== COPS2 (COP9 signalosome complex subunit 2) in Gallus gallus ==

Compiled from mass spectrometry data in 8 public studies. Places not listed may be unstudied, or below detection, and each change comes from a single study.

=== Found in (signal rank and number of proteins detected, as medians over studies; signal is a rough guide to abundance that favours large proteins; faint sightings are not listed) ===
chondrogenic micromass culture; no. 450 of 5900 (1 study)
DT40 cells; no. 700 of 5100 (2 studies, 680 to 720)
embryonic fibroblasts; no. 720 of 2300 (1 study)
midbrain; no. 1400 of 5800 (1 study)
brain; no. 2400 of 6300 (1 study)
liver; no. 2200 of 5300 (1 study)
bursa of Fabricius (Gallus gallus with Reticuloendotheliosis virus); no. 3100 of 5600 (1 study)